# cox6 – Cytochrome c oxidase subunit 6, mitochondrial, Schizosaccharomyces pombe

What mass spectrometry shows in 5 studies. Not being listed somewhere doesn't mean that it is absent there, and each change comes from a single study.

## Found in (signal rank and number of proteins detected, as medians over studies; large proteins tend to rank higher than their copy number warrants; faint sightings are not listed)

- cultured cells  #670 of 1800 (4 studies, 440 to 1100)

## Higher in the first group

- Schizosaccharomyces pombe whole-cell lysates | phosphate-free medium for 8 h vs before starvation | 1.6-fold
- Schizosaccharomyces pombe whole-cell lysates | phosphate-free medium for 12 h vs before starvation | 1.9-fold
- Schizosaccharomyces pombe whole-cell lysates | phosphate-free medium for 24 h vs before starvation | 2.5-fold